TGGT1_230410 – Peroxiredoxin PRX3 in Toxoplasma gondii

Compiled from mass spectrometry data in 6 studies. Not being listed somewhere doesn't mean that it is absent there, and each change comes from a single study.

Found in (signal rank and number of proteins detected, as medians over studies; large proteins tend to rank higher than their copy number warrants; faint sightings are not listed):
  tachyzoites: #140 of 4400 (3 studies, 110 to 590)
  cultured cells: #190 of 2600 (1 study)

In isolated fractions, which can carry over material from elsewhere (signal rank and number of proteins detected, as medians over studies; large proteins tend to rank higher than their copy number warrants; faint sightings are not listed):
  tachyzoites, vesicle-depleted supernatant: #110 of 510 (1 study)
  tachyzoites, secreted proteins: #140 of 610 (1 study)

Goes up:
  Toxoplasma gondii infection vs uninfected [cultured human cells]: quantified only in infected (n=6)